# AFB2 – Protein AUXIN SIGNALING F-BOX 2, Arabidopsis thaliana

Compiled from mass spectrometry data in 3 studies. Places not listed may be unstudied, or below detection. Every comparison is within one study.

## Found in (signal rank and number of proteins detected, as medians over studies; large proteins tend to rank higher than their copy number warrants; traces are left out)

  seedling  rank 4000 of 6100 (1 study)

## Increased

  Arabidopsis thaliana plants; nitrogen starvation vs control with nitrogen, in atg5 knockout: 1.6-fold (n=4)
  Arabidopsis thaliana plants; nitrogen starvation vs control with nitrogen, in atg8 nine-gene mutant: 15-fold (n=4)

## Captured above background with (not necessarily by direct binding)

  shoots of 3-week-old Arabidopsis thaliana seedlings; 5PCP-InsP5 bead pull-down vs control beads: quantified only in InsP7 analog beads (n=2)